== TIMM13 (Mitochondrial import inner membrane translocase subunit Tim13), Homo sapiens (entries 1 to 233 of 934) ==

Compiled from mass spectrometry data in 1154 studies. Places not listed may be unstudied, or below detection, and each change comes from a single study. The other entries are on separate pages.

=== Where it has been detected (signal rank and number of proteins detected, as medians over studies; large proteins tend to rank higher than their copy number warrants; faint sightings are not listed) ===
pluripotent stem cells | no. 220 of 5600 (1 study)
telencephalic organoids | no. 300 of 5900 (1 study)
KM12 cells | no. 330 of 6700 (1 study)
H1299 cells | no. 380 of 7300 (3 studies, 170 to 1700)
SK-N-BE(2)-C cells | no. 310 of 4700 (1 study)
prostate cancer cells | no. 330 of 4500 (4 studies, 110 to 1100)
Flp-In 293 cells | no. 470 of 7700 (1 study)
glioblastoma primary cells | no. 320 of 3200 (1 study)
EBC-1 cells | no. 410 of 5000 (2 studies, 370 to 440)
HEK293 Flp-In cells | no. 540 of 8400 (1 study)
iPSC-derived dopaminergic neurons | no. 560 of 8800 (1 study)
HSC-6 cells | no. 350 of 3200 (1 study)
OPM-2 cells | no. 590 of 8100 (1 study)
amniotic fluid cells | no. 340 of 2700 (1 study)
LNCaP cells | no. 530 of 6100 (6 studies, 260 to 910)
HK-2 cells | no. 460 of 4600 (2 studies, 330 to 600)
SK-BR-3 cells | no. 510 of 5600 (3 studies, 260 to 2500)
mobilized peripheral blood CD34+ cells | no. 630 of 8300 (1 study)
cardiac endothelial cells | no. 640 of 8400 (1 study)
OMM2.5 cells | no. 400 of 3400 (1 study)
leukemic stem/progenitor cells | no. 630 of 7800 (1 study)
2-cell embryo | no. 560 of 6100 (1 study)
H1975 cells | no. 390 of 3000 (1 study)
double-positive cells | no. 550 of 5800 (1 study)
Merkel cell carcinoma xenograft tumor (Homo sapiens with Mus musculus) | no. 760 of 11000 (1 study)
Huh7 xenograft tumor (Homo sapiens with Mus musculus) | no. 480 of 4400 (1 study)
RPMI-8226 cells | no. 520 of 4900 (3 studies, 470 to 950)
lung endothelial cells | no. 690 of 8500 (1 study)
brain endothelial cells | no. 700 of 8500 (1 study)
prostate cancer organoids | no. 640 of 7100 (1 study)
LUHMES cells | no. 520 of 4700 (2 studies, 410 to 630)
left ventricle myocardium | no. 330 of 1800 (2 studies, 250 to 400)
neurons | no. 590 of 5800 (1 study)
HMC3 cells | no. 710 of 8100 (2 studies, 410 to 1000)
kidney endothelial cells | no. 730 of 8500 (1 study)
jejunal enteroids | no. 660 of 6700 (1 study)
blood outgrowth endothelial cells | no. 750 of 8300 (1 study)
A375R cells | no. 620 of 5600 (1 study)
MDA-MB-415 cells | no. 530 of 4000 (1 study)
liver endothelial cells | no. 780 of 8400 (1 study)
germinal vesicle oocytes | no. 670 of 6000 (1 study)
T-REx-293 cells | no. 720 of 7100 (2 studies, 640 to 810)
MM.1S cells | no. 670 of 5600 (8 studies, middle half 400 to 1000)
embryonic stem cells | no. 770 of 7200 (5 studies, 220 to 3700)
VL-17A cells | no. 720 of 6100 (1 study)
LP-1 cells | no. 840 of 8100 (1 study)
interventricular septum | no. 690 of 5400 (1 study)
EA.hy926 cells | no. 840 of 7900 (2 studies, 650 to 1000)
iPSC-derived midbrain progenitor cells | no. 780 of 6700 (1 study)
iPSC-derived cardiomyocyte differentiation culture | no. 640 of 4400 (1 study)
lung adenocarcinoma cells | no. 820 of 7100 (2 studies, 310 to 1300)
motor cortex | no. 540 of 3000 (1 study)
NCI-H929 cells | no. 900 of 8500 (1 study)
colon cancer cells | no. 770 of 6100 (1 study)
AC16 cells | no. 800 of 6500 (2 studies, 520 to 1100)
H460 cells | no. 700 of 4800 (2 studies, 370 to 1000)
cholangiocytes | no. 870 of 7500 (1 study)
SK-MEL-2 cells | no. 820 of 6600 (1 study)
HEK293A cells | no. 670 of 4400 (1 study)
RD cells | no. 900 of 7700 (2 studies, 880 to 910)
Panc-1 cells | no. 770 of 5600 (8 studies, middle half 550 to 1300)
HepaRG cells | no. 490 of 2200 (3 studies, 460 to 780)
Expi293F cells | no. 600 of 3400 (1 study)
T24 cells | no. 800 of 5700 (3 studies, 590 to 2000)
primary hepatocytes | no. 740 of 4900 (3 studies, 560 to 1300)
skin organoid epidermis | no. 890 of 7100 (1 study)
HEK293T cells | no. 780 of 5200 (41 studies, middle half 570 to 1300)
induced hepatocytes | no. 830 of 5900 (1 study)
OVCAR-3 cells | no. 940 of 7300 (3 studies, 350 to 1200)
blastocyst | no. 830 of 5800 (1 study)
CuFi-5 cells | no. 670 of 3700 (1 study)
SK-N-BE(2) cells | no. 890 of 6600 (2 studies, 460 to 1300)
PSN1 cells | no. 1000 of 8900 (1 study)
teratoma | no. 670 of 3400 (1 study)
Huh-7 Lunet cells | no. 610 of 2700 (1 study)
MV4-11 cells | no. 940 of 6300 (6 studies, 460 to 1600)
NT2 cells | no. 920 of 6100 (2 studies, 640 to 1200)
HEK293 cells | no. 940 of 6000 (47 studies, middle half 560 to 1400)
A431 cells | no. 960 of 6200 (4 studies, 550 to 3200)
A2780 cells | no. 960 of 6100 (4 studies, 330 to 1700)
jejunal enterocytes | no. 970 of 6200 (1 study)
iPSC-derived midbrain dopaminergic neurons | no. 1000 of 6800 (2 studies, 880 to 1200)
heart left ventricle | no. 690 of 3100 (5 studies, 440 to 1300)
PC-3 cells | no. 1000 of 6900 (7 studies, 490 to 1700)
HCC1937 cells | no. 790 of 4100 (1 study)
chronic lymphocytic leukemia cells | no. 790 of 4000 (2 studies, 670 to 920)
iPSC-derived cardiomyocytes | no. 960 of 6000 (7 studies, 320 to 1400)
sensorimotor cortex | no. 720 of 3200 (1 study)
A1847 cells | no. 840 of 4400 (1 study)
BE(2)-C cells | no. 940 of 5400 (2 studies, 540 to 1300)
neural progenitor cells | no. 1000 of 6500 (4 studies, 420 to 1800)
SCC-25 cells | no. 740 of 3300 (1 study)
Mono-Mac-6 cells | no. 1000 of 6000 (1 study)
left ventricle | no. 920 of 5000 (5 studies, 280 to 1400)
hCMEC/D3 cells | no. 970 of 5500 (2 studies, 890 to 1100)
PANC-1 and stellate cell co-culture | no. 620 of 2200 (1 study)
KMS-34 cells | no. 920 of 4700 (1 study)
NCI-H23 cells | no. 990 of 5400 (2 studies, 440 to 1500)
bile duct | no. 920 of 4600 (1 study)
intestine | no. 630 of 2200 (1 study)
endometrium | no. 860 of 4000 (1 study)
peripheral blood mononuclear cells | no. 1100 of 6300 (3 studies, 1000 to 4300)
MEG-01 cells | no. 1200 of 7300 (2 studies, 340 to 2000)
MDA-MB-436 cells | no. 560 of 1600 (1 study)
medulloblastoma | no. 1200 of 7700 (2 studies, 1200 to 1300)
H1944 cells | no. 720 of 2700 (1 study)
MOLM-13 cells | no. 970 of 4800 (4 studies, 110 to 1500)
WM239A cells | no. 1200 of 7200 (1 study)
K562 cells | no. 1100 of 5900 (19 studies, middle half 550 to 1600)
SUM159PT cells | no. 1000 of 5600 (6 studies, 550 to 2700)
NB1 cells | no. 1300 of 8300 (2 studies, 540 to 2000)
HAP1 cells | no. 1200 of 7100 (11 studies, middle half 720 to 1600)
hepatocytes | no. 840 of 3500 (7 studies, 510 to 1500)
AML cells | no. 1100 of 5800 (4 studies, 500 to 2400)
gastric cancer cell lines | no. 1200 of 7500 (1 study)
HL-60 cells | no. 960 of 4600 (6 studies, 130 to 2500)
H9 embryonic stem cells | no. 950 of 4600 (1 study)
medulloblastoma tumor | no. 1300 of 8300 (1 study)
JeKo-1 cells | no. 1100 of 5500 (1 study)
HT-29 cells | no. 1200 of 7500 (5 studies, 1100 to 2300)
U-87 MG cells | no. 1200 of 7400 (3 studies, 610 to 1900)
endothelial colony forming cells | no. 1300 of 8300 (1 study)
induced pluripotent stem cells | no. 1200 of 7000 (20 studies, middle half 820 to 2200)
occipital cortex | no. 890 of 3800 (1 study)
patient-derived glioblastoma cells | no. 940 of 4100 (1 study)
MKN45 cells | no. 730 of 2400 (1 study)
KG-1a cells | no. 1100 of 6000 (1 study)
mature monocyte-derived dendritic cells | no. 920 of 3800 (1 study)
colorectal adenoma | no. 1100 of 5200 (2 studies)
middle temporal gyrus | no. 850 of 3200 (1 study)
OV231 cells | no. 1300 of 7200 (1 study)
Huh7 cells | no. 1300 of 7200 (11 studies, middle half 1100 to 1800)
RH36 cells | no. 980 of 4300 (1 study)
HEL cells | no. 1100 of 5500 (1 study)
soleus muscle | no. 1000 of 4700 (2 studies, 530 to 1600)
AsPC-1 cells | no. 970 of 4000 (3 studies, 860 to 1700)
intrahepatic cholangiocarcinoma cell lines | no. 790 of 2700 (1 study)
iPSC-derived macrophages | no. 1100 of 5300 (3 studies, 620 to 2200)
MM6 cells | no. 1200 of 5900 (1 study)
OCI-AML2 cells | no. 1100 of 5200 (2 studies, 1100 to 1200)
KBM-7 cells | no. 1400 of 7500 (1 study)
melanoma | no. 1400 of 7300 (3 studies, 790 to 4300)
skeletal muscle fibers | no. 780 of 2400 (5 studies, 210 to 1800)
diffuse intrinsic pontine glioma cells | no. 820 of 2600 (1 study)
A549 cells (Homo sapiens with Influenza A virus) | no. 1400 of 7100 (4 studies, 200 to 3000)
HepG2 cells | no. 1300 of 6200 (19 studies, middle half 720 to 1700)
A549-ACE2 cells | no. 1200 of 5400 (2 studies, 790 to 1600)
monocyte-derived macrophages | no. 1200 of 5700 (6 studies, 510 to 2900)
H1688 cells | no. 760 of 2200 (1 study)
umbilical vein endothelial cells | no. 1200 of 5400 (5 studies, 810 to 2000)
Jurkat cells | no. 1300 of 5900 (18 studies, middle half 1100 to 1900)
pancreatic ductal adenocarcinoma xenograft (Homo sapiens with Mus musculus) | no. 860 of 2800 (1 study)
SIG-M5 cells | no. 1300 of 5800 (1 study)
hepatocyte spheroids | no. 930 of 3200 (3 studies, 720 to 1600)
cardiac microtissue | no. 950 of 3300 (1 study)
NUGC-4 cells | no. 800 of 2300 (1 study)
OCI cells | no. 890 of 2900 (1 study)
OCI-AML5 cells | no. 1300 of 5900 (1 study)
cardiac organoids | no. 1200 of 5200 (2 studies, 990 to 1400)
EOL-1 cells | no. 1300 of 5900 (1 study)
IMR-90 cells | no. 1400 of 7500 (1 study)
cultured cancer cells | no. 1500 of 8300 (1 study)
KG-1 cells | no. 1300 of 6000 (1 study)
2102Ep cells | no. 950 of 3200 (1 study)
LPS141 cells | no. 1400 of 6600 (1 study)
right atrial appendage | no. 1100 of 3900 (1 study)
bone marrow plasma cells | no. 1200 of 4900 (2 studies, 570 to 1800)
293T cells | no. 1200 of 5400 (2 studies, 850 to 1600)
U937 cells | no. 1200 of 5400 (6 studies, 590 to 2600)
colon goblet cells | no. 1400 of 6800 (1 study)
iPSC-derived podocytes | no. 990 of 3400 (1 study)
PLB-985 cells | no. 1300 of 5900 (1 study)
HCT-15 cells | no. 1300 of 5900 (2 studies, 73 to 2600)
right atrium | no. 1200 of 5200 (2 studies, 1100 to 1400)
left atrium | no. 1300 of 5300 (1 study)
N/TERT-1 keratinocytes | no. 1400 of 6900 (1 study)
JHOC-5 cells | no. 1400 of 6900 (2 studies, 1200 to 1700)
QBI-293 cells | no. 1500 of 7000 (1 study)
HFF-1 cells | no. 1500 of 7200 (2 studies, 560 to 2400)
A549-ACE2 cells (Homo sapiens with Severe acute respiratory syndrome coronavirus 2) | no. 1300 of 5400 (2 studies, 850 to 1700)
occipital artery | no. 1100 of 4200 (1 study)
CD4+ T cells | no. 1500 of 7700 (3 studies, 600 to 3000)
SET-2 cells | no. 1400 of 5900 (1 study)
pheochromocytoma cells | no. 1100 of 3600 (1 study)
anterior lens capsule | no. 1300 of 5500 (1 study)
lymphoma cell lines | no. 1700 of 9100 (1 study)
SUP-T1 cells | no. 930 of 2700 (2 studies, 770 to 1100)
BT40 cells | no. 1200 of 4600 (1 study)
THP-1 cells | no. 1200 of 4600 (14 studies, middle half 750 to 2000)
RCC4 cells | no. 1400 of 6300 (1 study)
NB4 cells | no. 1300 of 4900 (2 studies, 1000 to 1500)
NCI-H2030 cells | no. 1400 of 5600 (2 studies, 690 to 2000)
monocyte-derived mature dendritic cells | no. 1100 of 3900 (1 study)
SKM-1 cells | no. 1400 of 6000 (1 study)
gingival epithelial cells | no. 610 of 1100 (1 study)
jejunal mucosa | no. 1500 of 6400 (1 study)
adrenal medulla | no. 900 of 2400 (1 study)
HBEC3-KT cells | no. 1200 of 4600 (1 study)
esophagus | no. 1400 of 5800 (3 studies, 1200 to 1700)
SH-SY5Y cells | no. 1600 of 7500 (13 studies, middle half 1100 to 2500)
THP-1 macrophages | no. 1300 of 4900 (9 studies, middle half 800 to 1700)
monocyte-derived mature dendritic cells (Homo sapiens with Human alphaherpesvirus 1) | no. 1200 of 3900 (1 study)
iPSC-derived microglia | no. 1500 of 6500 (3 studies, 1100 to 3100)
HGEK-16 gingival keratinocytes | no. 1000 of 3100 (1 study)
LGG275 astrocytoma cells | no. 1300 of 5300 (1 study)
LN-18 cells | no. 880 of 2300 (1 study)
CD34+ hematopoietic stem/progenitor cells | no. 1600 of 7000 (1 study)
trophoblast stem cells | no. 1300 of 5200 (2 studies, 1000 to 1700)
A431/CCKBR cells | no. 1100 of 3500 (1 study)
amygdala | no. 770 of 1700 (1 study)
MCF10A cells | no. 1300 of 4500 (10 studies, middle half 1100 to 1600)
aortic endothelial cells | no. 1500 of 6100 (2 studies, 620 to 2300)
Hs 766T cells | no. 980 of 2700 (1 study)
SK-N-SH cells (Homo sapiens with Severe acute respiratory syndrome coronavirus 2) | no. 1300 of 4600 (1 study)
AGS cells | no. 1400 of 5300 (3 studies, 1200 to 2700)
BeWo b30 cells | no. 1200 of 4000 (1 study)
peripheral blood leukemia cells | no. 1400 of 5600 (3 studies, 1400 to 1700)
293T cells (Homo sapiens with Severe acute respiratory syndrome coronavirus 2) | no. 1700 of 7600 (1 study)
colorectal tumor | no. 1400 of 5100 (4 studies, 740 to 2200)
HGEK-16 gingival keratinocytes (Homo sapiens with Aggregatibacter aphrophilus with Aggregatibacter actinomycetemcomitans) | no. 1100 of 3300 (1 study)
colon organoids | no. 1300 of 4800 (2 studies, 880 to 1800)
HPAF-II cells | no. 990 of 2700 (3 studies, 380 to 1500)
kidney cortex | no. 1300 of 4600 (2 studies, 880 to 1700)
HMy2.C1R cells | no. 1700 of 7700 (1 study)
mature monocyte-derived dendritic cells (Homo sapiens with human herpesvirus 2) | no. 1200 of 3800 (1 study)
brown adipocytes | no. 1100 of 3100 (1 study)
PL-21 cells | no. 1500 of 5700 (1 study)
143B cells | no. 1300 of 4500 (1 study)
DKFZ-BT66 cells | no. 1500 of 5700 (1 study)
MelJuSo cells | no. 1400 of 5000 (2 studies, 910 to 1800)
mammary xenograft tumor (Homo sapiens with Mus musculus) | no. 1700 of 8100 (1 study)
heart | no. 1100 of 3500 (4 studies, 210 to 1600)
monocyte-derived mature dendritic cells (Homo sapiens with Human alphaherpesvirus 2) | no. 1200 of 3900 (1 study)